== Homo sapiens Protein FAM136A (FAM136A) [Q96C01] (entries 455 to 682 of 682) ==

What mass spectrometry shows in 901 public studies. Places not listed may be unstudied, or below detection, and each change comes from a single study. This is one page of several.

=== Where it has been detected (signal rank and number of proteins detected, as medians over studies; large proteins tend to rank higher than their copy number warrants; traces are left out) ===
* MDA-MB-468 cells [rank 2900 of 5400 (4 studies, 2100 to 4500)]
* SK-N-SH cells (Homo sapiens with Severe acute respiratory syndrome coronavirus 2) [rank 2700 of 4600 (1 study)]
* kidney tubulointerstitium [rank 3300 of 6800 (1 study)]
* mature monocyte-derived dendritic cells (Homo sapiens with human herpesvirus 2) [rank 2500 of 3800 (1 study)]
* HK-2 cells (Homo sapiens with Severe acute respiratory syndrome coronavirus 2) [rank 2700 of 4300 (1 study)]
* blastocyst [rank 3100 of 5800 (1 study)]
* blood platelets [rank 2600 of 4100 (1 study)]
* KM12 cells [rank 3400 of 6700 (1 study)]
* synovial membrane [rank 3400 of 7000 (1 study)]
* THP-1 cells (Homo sapiens with Semliki Forest virus) [rank 2900 of 4900 (1 study)]
* colon mucosa [rank 2700 of 4200 (1 study)]
* stratum corneum [rank 2500 of 3500 (1 study)]
* SiHa cells (Homo sapiens with Human papillomavirus type 16) [rank 2600 of 3900 (1 study)]
* intracellular in epithelial cells (Pseudomonas aeruginosa with Homo sapiens) [rank 2700 of 4200 (1 study)]
* HMC3 cells [rank 3700 of 8100 (2 studies, 2100 to 5300)]
* Huh7 cells (Homo sapiens with MERS coronavirus) [rank 3400 of 6900 (1 study)]
* OKF6/TERT1 cells [rank 2700 of 4100 (1 study)]
* THP-1 macrophages (Homo sapiens with Vaccinia virus) [rank 3600 of 7200 (1 study)]
* jejunal enteroids [rank 3400 of 6700 (1 study)]
* ovarian carcinoma [rank 2800 of 4400 (1 study)]
* cortical organoids [rank 3000 of 4900 (1 study)]
* Hs 578T cells [rank 3200 of 5800 (1 study)]
* tumor pericytes [rank 3200 of 5600 (1 study)]
* urothelial tumor cells [rank 2600 of 3700 (1 study)]
* iPSC-derived microglia [rank 3500 of 6700 (2 studies, 3100 to 3800)]
* nasal epithelium ALI culture [rank 2800 of 4300 (1 study)]
* monocytes [rank 2700 of 3900 (1 study)]
* anterior lens capsule [rank 3200 of 5500 (1 study)]
* AGS cells [rank 3200 of 5300 (3 studies, 2600 to 4700)]
* BJ-5ta cells [rank 3500 of 6400 (1 study)]
* NCI-H1568 cells [rank 3700 of 7200 (1 study)]
* HEK293T cells (Homo sapiens with Severe acute respiratory syndrome coronavirus 2) [rank 3200 of 5200 (1 study)]
* ERα-CALUX cells [rank 3000 of 4700 (1 study)]
* mammary epithelial and breast cancer cell lines [rank 2900 of 4300 (1 study)]
* PSN1 cells [rank 4200 of 8900 (1 study)]
* head and neck squamous cell carcinoma tumor [rank 4300 of 9200 (1 study)]
* CaOV3 cells [rank 3200 of 5000 (1 study)]
* N/TERT keratinocytes [rank 3100 of 4700 (1 study)]
* NCI-H660 cells [rank 4300 of 9500 (1 study)]
* NIH:OVCAR-3 cells [rank 3100 of 4900 (1 study)]
* choroid plexus organoids [rank 3600 of 6300 (1 study)]
* IGROV1 cells [rank 3200 of 5200 (1 study)]
* renal proximal tubular epithelial cells (Homo sapiens with BK polyomavirus) [rank 3900 of 7500 (1 study)]
* cancer-associated fibroblasts [rank 3700 of 6700 (2 studies, 3400 to 3900)]
* neural stem cells [rank 4100 of 8400 (2 studies, 3800 to 4500)]
* renal proximal tubular epithelial cells [rank 3900 of 7500 (1 study)]
* KURAMOCHI cells [rank 3300 of 5100 (1 study)]
* TT cells [rank 4200 of 8100 (1 study)]
* exocrine pancreas parenchyma [rank 3600 of 5900 (1 study)]
* CD4+CCR6+ T cells [rank 3300 of 5000 (1 study)]
* SK-MEL-239 cells [rank 3200 of 4700 (1 study)]
* intestinal epithelial cell monolayers [rank 3500 of 5500 (1 study)]
* Ishikawa cells [rank 3500 of 5400 (2 studies, 2600 to 4300)]
* peripheral blood mononuclear cells [rank 3800 of 6300 (3 studies, 3700 to 4200)]
* SW1463 cells [rank 4400 of 8600 (1 study)]
* HFF-1 cells (Homo sapiens with Human betaherpesvirus 5) [rank 3400 of 5100 (1 study)]
* tonsil [rank 3400 of 5000 (1 study)]
* CA1 region of hippocampus [rank 3500 of 5300 (1 study)]
* articular chondrocytes [rank 4200 of 7200 (1 study)]
* gingival fibroblasts (Homo sapiens with Human alphaherpesvirus 1) [rank 3500 of 5200 (1 study)]
* pleura [rank 3700 of 5500 (1 study)]
* BE(2)-C cells [rank 4300 of 7400 (1 study)]
* metastatic pancreatic ductal adenocarcinoma tumor [rank 4300 of 7000 (1 study)]
* D283 Med cells [rank 5100 of 9600 (1 study)]
* urothelial cells (Homo sapiens with BK polyomavirus) [rank 4500 of 7500 (1 study)]
* brain microvascular endothelial cells [rank 4200 of 6500 (2 studies, 3400 to 5100)]
* HFFF2 cells (Homo sapiens with Human betaherpesvirus 5) [rank 4300 of 6800 (1 study)]
* 1321N1 cells [rank 5500 of 11000 (1 study)]
* urothelial cells [rank 4600 of 7500 (1 study)]
* trophectoderm-like cells [rank 4900 of 8600 (1 study)]
* HFFF2 cells [rank 4400 of 6700 (1 study)]
* patient-derived tumoroids [rank 4600 of 6600 (1 study)]
* cholangiocytes [rank 4900 of 7500 (1 study)]
* cultured breast cell line [rank 4700 of 6900 (1 study)]
* hippocampal graft (Homo sapiens with Mus musculus) [rank 5000 of 7600 (1 study)]
* MFM223 and MDA-MB-231 cells [rank 4800 of 6900 (1 study)]
* osteosarcoma cells [rank 5000 of 7100 (1 study)]
* COR-L24 cells [rank 5600 of 8500 (1 study)]

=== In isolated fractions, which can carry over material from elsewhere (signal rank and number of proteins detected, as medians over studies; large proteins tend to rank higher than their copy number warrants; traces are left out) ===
* MDA-MB-231 cells, membranes [rank 220 of 4300 (1 study)]
* HEK293T cells, mitochondria [rank 380 of 2800 (3 studies, 310 to 760)]
* HEK293 cells, mitochondria [rank 390 of 2900 (5 studies, 83 to 960)]
* pancreatic cancer cell lines, cell surface [rank 450 of 3600 (1 study)]
* HAP1 cells, mitochondria [rank 450 of 2700 (1 study)]
* induced pluripotent stem cells, mitochondria-enriched membranes [rank 520 of 3300 (1 study)]
* K562 cells, mitochondria soluble fraction [rank 470 of 2200 (1 study)]
* U2OS cells, mitochondrial membranes [rank 640 of 3600 (1 study)]
* C-33 A cells, cytoplasm [rank 540 of 2300 (1 study)]
* K562 cells, mitochondria insoluble fraction [rank 660 of 2700 (1 study)]
* MIA PaCa-2 cells, soluble fraction [rank 590 of 2000 (1 study)]
* HEK293F cells, microsomes [rank 860 of 3500 (1 study)]
* HEK293 cells, nucleoplasm [rank 910 of 3700 (2 studies, 850 to 970)]
* IMR-90 cells, soluble fraction [rank 1300 of 7100 (1 study)]
* BLaER1 cells, chromatin [rank 1100 of 4800 (1 study)]
* HEK293 cells, soluble fraction [rank 1100 of 4200 (1 study)]
* SW480 cells, culture medium [rank 1400 of 5100 (1 study)]
* hippocampus, lysis buffer extract [rank 1300 of 4300 (1 study)]
* LAPC-4 cells, extracellular vesicles [rank 1600 of 5600 (1 study)]

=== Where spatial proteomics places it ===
* mitochondrion [U2OS cells, Flp-In 293 cells, MRC-5 cells, fibroblasts, HFFF2 cells, liver, HEK293 cells, SGBS adipocytes, THP-1 cells, iNeurons, iPSC-CMs, A549 cells]

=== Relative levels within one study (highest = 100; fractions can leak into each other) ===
* endometrium cancer cell lines 100, prostate cancer cell lines 93, large intestine cancer cell lines 83, liver cancer cell lines 79, down to autonomic ganglia cancer cell lines 32
* LCC2 cells 100, SK-BR-3 cells 92, MCF7 cells 86, HCC1937 cells 70, down to HCC1569 cells 38
* CAL-51 cells 100, MCF7 cells 94, BT-20 cells 87, SUM149PT cells 81, down to T47D cells 46
* induced pluripotent stem cells 100, embryoid bodies 94, foreskin fibroblasts 38
* embryonic stem cells 100, embryoid bodies 89, foreskin fibroblasts 50
* embryonic stem cells 100, embryoid bodies 71, foreskin fibroblasts 49
* NB4 cells 100, SIG-M5 cells 90, Kasumi-1 cells 89, HEL92.1.7 cells 85, down to THP-1 cells 28
* SK-MEL-3 cells 100, G-361 cells 92, SH-4 cells 71, A375 cells 63, down to SK-MEL-1 cells 35
* A3 cells 100, Jurkat cells 93, PEER cells 87, MN-60 cells 81, down to MHH-CALL-3 cells 40
* KYSE-270 cells 100, SU.86.86 cells 94, TT cells 22, COR-L24 cells 7
* 2102Ep cells 100, embryonic stem cells 62, foreskin fibroblasts 9
* Jurkat cells 100, HEK293T cells 65, SK-N-AS cells 20, CAL-33 cells 19
* HepG2 cells 100, HuH-1 cells 77, PLC/PRF/5 cells 74, Huh7 cells 62, down to PH5CH hepatocytes 28
* NCI-H2030 cells 100, K562 cells 70, MCF7 cells 69, Jurkat cells 54, down to LPS141 cells 26
* MIA PaCa-2 cells 100, SW1990 cells 79, PANC-1 cells 65, Panc 10.05 cells 59, down to HPAC cells 37
* HepG2 cells 100, HuH-1 cells 77, PLC/PRF/5 cells 74, Huh7 cells 63, down to PH5CM-LTb1 cells 23
* PANC-1 cells 100, PANC-1 and stellate cell co-culture 61, pancreatic stellate cells 17
* fractions of neural stem cells: cytosol 100, whole 82, nucleus 44
* fractions of MDA-MB-231 cells: motile vesicles 100, blebbisomes 43, large extracellular vesicles 11, small extracellular vesicles 1

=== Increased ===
* human 22Rv1 prostate cancer cells vs human RWPE-1 benign prostate epithelial cells | 22Rv1 prostate cancer cells vs benign RWPE-1 cells, both in MEM | 1.8× (n=3)
* human A375 melanoma cells | vemurafenib (24 h) vs untreated | 1.7× (n=3)
* human A549 cells with doxycycline-induced expression of a V5-tagged protein | interferon alpha (500 U/mL, 16 h) vs untreated, in eGFP-expressing cells | 2× (n=3)
* human A673 Ewing sarcoma cells | 3D culture vs 2D adherent culture, control shGFP cells | 1.5× (n=3)
* primary B cells isolated from human peripheral blood and cultured | EBV infection (2 days) vs uninfected | 1.5× (n=3)
* primary B cells isolated from human peripheral blood and cultured | EBV infection (4 days) vs uninfected | 2.4× (n=3)
* primary B cells isolated from human peripheral blood and cultured | EBV infection (7 days) vs uninfected | 2.5× (n=3)
* primary B cells isolated from human peripheral blood and cultured | EBV infection (14 days) vs uninfected | 2.3× (n=3)
* primary B cells isolated from human peripheral blood and cultured | EBV infection (28 days) vs uninfected | 2× (n=3)
* surgically resected breast tissue from patients with triple-negative breast cancer | triple-negative breast tumor vs matched adjacent non-tumor tissue | 1.5× (n=9)
* human pluripotent stem cell-derived cardiac organoids | directed maturation protocol vs serum-free protocol | 1.7× (n=4)
* human CRL-1620 brain cancer cells | Plasmax vs DMEM culture medium | quantified only in Plasmax (n=3)
* human CRL-1620 brain cancer cells | Plasmax vs EMEM culture medium | quantified only in Plasmax (n=3)
* cultured human cells | STM METTL3 inhibitor vs DMSO | 1.3× (n=4)
* adipocytes differentiated in culture from stromal vascular fraction cells of human subcutaneous adipose tissue | rosiglitazone vs solvent control | 2.2× (n=7)
* human Hap1 cells | chloroquine vs untreated, both DDI2 knockout | 1.3× (n=2)
* human HCT116 colorectal cancer cells | miR-497-5p mimic vs negative control mimic | 1.5× (n=3)
* human HFF-1 foreskin fibroblasts | HCMV infection (72 h) vs mock, in wild-type cells | 1.6× (n=4)
* human HFF-1 foreskin fibroblasts | HCMV infection (72 h) vs mock, in ZAP knockout cells | 1.9× (n=4)
* human HMC3 microglial cells | narciclasine (24 h) vs DMSO | 1.8× (n=3)
* human HMC3 microglial cells | Torin2 (24 h) vs DMSO | 1.7× (n=3)
* human induced pluripotent stem cells 201B7 vs human dermal fibroblasts HDF1388 in culture | iPSC 201B7 vs parental dermal fibroblasts | 1.9× (n=3)
* small extracellular vesicles from the supernatant of human iPSC-derived astrocytes | JC polyomavirus infection (day 21) vs mock infection | 1.8× (n=4)
* human Ff-I01 iPSCs differentiated into hepatocyte-like cells in 2D culture | day 7 of differentiation vs day 0 iPSCs | 1.7× (n=3)
* human Ff-I01 iPSCs differentiated into hepatocyte-like cells in 2D culture | day 9 of differentiation vs day 0 iPSCs | 1.5× (n=3)
* human Ff-I01 iPSCs differentiated into hepatocyte-like cells in 2D culture | day 11 of differentiation vs day 0 iPSCs | 1.7× (n=3)
* human Ff-I01 iPSCs differentiated into hepatocyte-like cells in 2D culture | day 13 of differentiation vs day 0 iPSCs | 2.3× (n=3); this study has 2 more such comparisons
* human K029A melanoma cells | chronic BRAF-inhibitor resistant vs parental, both DMSO-treated | 1.4× (n=3)
* human LNCaP prostate cancer cells vs human RWPE-1 benign prostate epithelial cells | LNCaP prostate cancer cells vs benign RWPE-1 cells, both in MEM | 2.5× (n=3)
* hSYN1::dTomato-positive cells FACS-sorted from telencephalic organoids grown from human H9 dual reporter stem cells | day 120 vs day 40 in hSYN1::dTomato+ neurons | 1.3× (n=3)
* human PaTu-8902 pancreatic cancer cells | 5 uM brequinar (7 days) vs DMSO | 1.4× (n=3)
* human PC3 prostate cancer cells vs human RWPE-1 benign prostate epithelial cells | PC3 prostate cancer cells vs benign RWPE-1 cells, both in MEM | 1.6× (n=3)
* laser-microdissected cells from formalin-fixed prostate tissue of a patient with signet ring cell carcinoma | signet ring carcinoma cells vs non-cancerous epithelial cells | 2.3× (n=3)
* in vitro differentiated human SGBS adipocytes | 10 µM TBBPS vs DMSO (8 days) | 2× (n=4)
* human SH-SY5Y neuroblastoma cells | differentiated vs undifferentiated, wild type | 1.5× (n=3)
* human SH-SY5Y neuroblastoma cells | differentiation for 10 days vs undifferentiated, wild type | 2.2× (n=3)
* vastus lateralis skeletal muscle of adult women | long-term endurance training vs untrained, in women | 1.4× (n=8)
* PMA-differentiated human THP-1 macrophages | MVA infection (12 h) vs mock-infected (12 h) | 1.3× (n=2)
* PMA-differentiated human THP-1 macrophages | MVA infection with cytosine arabinoside (12 h) vs mock-infected (12 h) | 1.3× (n=2)

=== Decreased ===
* human 22Rv1 prostate cancer cells | PeS-9 (4 µM, 48 h) vs DMSO vehicle | 1.9× (n=3)
* human A549 lung carcinoma cells | PRDX6 knockdown vs control siRNA | 2× (n=3)
* human A549 lung carcinoma cells | PRDX6 knockdown vs control siRNA, both with 4 Gy ionizing radiation | 2× (n=3)
* human Calu-3 cells | SARS-CoV-2 infection (24 h) vs mock | 1.4× (n=3)
* human cerebral organoids derived from stem cells | day 25 vs day 0 of differentiation | 1.4× (n=4)
* human cerebral organoids derived from stem cells | day 43 vs day 0 of differentiation | 1.7× (n=4)
* human cerebral organoids derived from stem cells | day 70 vs day 0 of differentiation | 1.7× (n=4)
* human cerebral organoids derived from stem cells | day 120 vs day 0 of differentiation | 1.8× (n=4)
* embryoid bodies differentiated from human HS980 embryonic stem cells vs human HS980 embryonic stem cells | embryoid body differentiation vs undifferentiated stem cells | 1.4× (n=3)
* human HCT116 colorectal carcinoma cells | auranofin vs untreated control | 1.7× (n=3)
* human HCT116 colorectal cancer cells | CSC-enriched spheroids in serum-free 3D culture vs adherent parental cells in serum-containing medium | 4.2× (n=3)
* human HEK293T cells | MG132 vs DMSO in complete medium | 1.7× (n=4)
* human HEK293T cells | MG132 vs DMSO in cysteine-free medium | 2.1× (n=4)
* CD34-positive hematopoietic stem cells from mobilized peripheral blood of healthy donors, expanded in vitro | 14 days on 3D PDMS scaffolds vs day 0 | 1.5× (n=4)
* human induced pluripotent stem cells undergoing hepatogenic differentiation | day 20 of HC3X differentiation vs day 0 undifferentiated | 1.8× (n=4)
* immature hepatocytes (day 16 of differentiation) derived from human embryonic stem cells | HNF4A DNA-binding domain deletion vs wild type, at day 16 | 2× (n=4)
* human HL-60 clone 15 cells | sodium butyrate plus IL-5 (5 days) vs undifferentiated | 1.7× (n=4)
* human HT-1080 fibrosarcoma cells | elesclomol with CuCl2 vs vehicle (DMSO) | 1.6× (n=3)
* human Huh7 hepatoma cells | MERS-CoV infection (24 h) vs mock | 1.3× (n=3)
* human hiPSC-derived Ngn2-induced neurons vs human hiPSCs | Ngn2-induced neurons (18 days) vs hiPSCs | 2.9× (n=2)
* H9 human embryonic stem cells differentiating into induced neurons by NGN2 induction | day 8 vs day 0 of neuronal differentiation | 1.7× (n=2)
* H9 human embryonic stem cells differentiating into induced neurons by NGN2 induction | day 10 vs day 0 of neuronal differentiation | 1.8× (n=2)
* H9 human embryonic stem cells differentiating into induced neurons by NGN2 induction | day 12 vs day 0 of neuronal differentiation | 1.8× (n=2)
* human iPSC-derived NGN2-induced glial-free excitatory neurons (igNeurons) differentiated from iPSCs | 9 days of differentiation vs undifferentiated iPSCs | 3.4× (n=3)
* human iPSC-derived NGN2-induced glial-free excitatory neurons (igNeurons) differentiated from iPSCs | day 40 neurons vs undifferentiated iPSCs | 1.8× (n=3)
* human iPSC-derived cells carrying doxycycline-inducible NGN2, cultured feeder-free | day 7 of neuronal induction vs undifferentiated iPSCs | 2.5× (n=3)
* human iPSC-derived cells carrying doxycycline-inducible NGN2, cultured feeder-free | day 14 of neuronal induction vs undifferentiated iPSCs | 2.4× (n=3)
* human induced pluripotent stem cells differentiated into keratinocytes in culture | day 17 of differentiation vs day 0 | 1.8× (n=5)
* human induced pluripotent stem cells differentiated into keratinocytes in culture | passage 0 vs day 17 of differentiation | 2.5× (n=5)
* lysosomes isolated by Lyso-IP from human K562 CRISPRi cells (total lysosomal extract) | MYLIP knockdown vs non-targeting control | 1.4× (n=3)
* human K562 cells stably transduced with a lentiviral vector | LIN28A overexpression vs empty vector | 1.4× (n=3)
* human LUHMES cells differentiated towards neurons in culture | day 15 of differentiation vs day 0, wild type | 1.9× (n=3)
* human MCF-7 breast cancer cells FACS-sorted from 3D spheroids | co-culture with neural progenitor cells vs spheroids alone | 2.3× (n=4)
* human MCF7 breast cancer cells | STARD7 shRNA knockdown vs control shRNA | 1.5× (n=3)
* human MOLM-14 acute myeloid leukemia cells | 100 nM crenolanib vs DMSO control | 2.2× (n=3)
* human ReNcell neural stem cells differentiated into neurons | day 3 vs day 0 of neuronal induction, 2D culture | 1.5× (n=2)
* human ReNcell neural stem cells differentiated into neurons | day 8 vs day 0 of neuronal induction, 2D culture | 1.6× (n=2)
* human ReNcell neural stem cells differentiated into neurons | day 18 vs day 0 of neuronal induction, 2D culture | 1.6× (n=2)
* human ReNcell neural stem cells differentiated into neurons | day 18 vs day 0 of neuronal induction, 3D culture | 2.2× (n=2)
* human RPE1 cells arrested in G1 with palbociclib | palbociclib 6 days vs 2 days | 1.4× (n=3)
* human RPE1 cells arrested in G1 with palbociclib | palbociclib alone (enlarged) vs palbociclib plus Torin1 for 6 days | 1.4× (n=3)
* human SH-SY5Y neuroblastoma cells | retinoic acid (7 days) vs vehicle | quantified only in vehicle 7 d (n=3)
* human THP-1 cells | Semliki Forest virus infection vs mock | 1.8× (n=4)
* human U1 promonocytic cells latently infected with HIV-1 | DON vs untreated | 1.6× (n=3)
* human U1 promonocytic cells latently infected with HIV-1 | DON plus prostratin vs untreated | 1.9× (n=3)
* human U251 glioblastoma cells under continuous temozolomide treatment | temozolomide for 6 days vs untreated | 2× (n=5)
* human U937 promonocytic cells | DON vs untreated | 1.5× (n=3)
* human U937 promonocytic cells | DON plus prostratin vs untreated | 1.5× (n=3)

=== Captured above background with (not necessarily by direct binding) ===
* anti-FLAG pull-downs from human 293 cells transfected with FLAG-AK2 vs anti-FLAG pull-downs from human 293 cells transfected with empty vector | FLAG-AK2 pull-down vs empty vector pull-down, both SDA crosslinked in cells | 7× (n=3)
* anti-FLAG pull-downs from human cells expressing FLAG-tagged constructs | RP11-433J24.5 microprotein pull-down vs FLAG control | quantified only in RP11-433J24.5 bait (n=3)
* GFP-Trap pull-downs from human HEK293 Flp-In T-REx cells | ATP5MG-tFT pull-down vs ILE-Deg-tFT pull-down | 4.4× (n=4)
* GFP-Trap pull-downs from human HEK293 Flp-In T-REx cells | ATP5MG-tFT pull-down vs pull-down from cells without fusion protein | 5.5× (n=4)
* Strep pull-downs from human HEK Flp-In T-REx cells expressing MIA40-Strep vs Strep pull-downs from human HEK Flp-In T-REx cells expressing no bait (mock) | MIA40-Strep pull-down vs mock control pull-down | quantified only in MIA40-Strep (n=8)
* antibody-guided proximity-labeling pull-downs from human HEK293T cells | anti-SSBP1 antibody vs control IgG | quantified only in SSBP1 antibody (n=3)
* antibody-guided proximity-labeling pull-downs from human HEK293T cells | anti-TOMM20 antibody vs control IgG | 5.3× (n=3)
* anti-FLAG pull-downs from mitochondria of human HEK293T cells | TOMM22-FLAG pull-down vs empty vector pull-down, both after tBu-PhoX crosslinking | 4.5× (n=5)
* anti-FLAG pull-downs from human HEK293T cells | NUDT5-3xFlag pull-down vs untagged control pull-down | 2.5× (n=3, technical repeats)
* RIME pull-downs from human LNCaP prostate cancer cells | ARNTL pull-down vs IgG, cells in FBS | quantified only in ARNTL FBS (n=4)
* RIME pull-downs from human LNCaP prostate cancer cells | ARNTL pull-down vs IgG, cells treated with enzalutamide for 48 h | 2.4× (n=4)

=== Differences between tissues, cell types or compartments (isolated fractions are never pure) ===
* Homo sapiens | embryonal carcinoma cells vs foreskin fibroblasts | 10× higher (n=3)
* Homo sapiens CD4+ T cells | membrane/organelle fraction vs cytosol, resting cells | 4.5× higher (n=3)
* Homo sapiens | embryonic stem cells vs foreskin fibroblasts | 7.3× higher (n=3)
* Homo sapiens | fibroblasts vs iPSCs | 2.6× lower (n=3)
* Homo sapiens | foreskin fibroblasts vs H9 embryonic stem cells | 2× lower (n=3)
* Homo sapiens | foreskin fibroblasts vs HS980 embryonic stem cells | 2.1× lower (n=3)
* Homo sapiens | HepG2 cells vs PH5CH hepatocytes | 3.5× higher (n=3)
* extracellular vesicles from conditioned medium of human Jurkat cells | 30,000 g pellet vs 10,000 g pellet | 3.4× lower (n=3)
* extracellular vesicles from conditioned medium of human Jurkat cells | 100,000 g pellet vs 10,000 g pellet | 4.1× lower (n=3)
* extracellular vesicles from human MDA-MB-231 breast cancer cells | MoVes vs small EVs | 89× higher (n=3)
* human neural stem cells | nucleus vs whole cell input | 1.8× lower (n=4)
* human neural stem cells | nucleus vs cytosol | 2.2× lower (n=4)
* Homo sapiens | SCC-25 cells vs HSC-6 cells | 1.8× lower (n=3)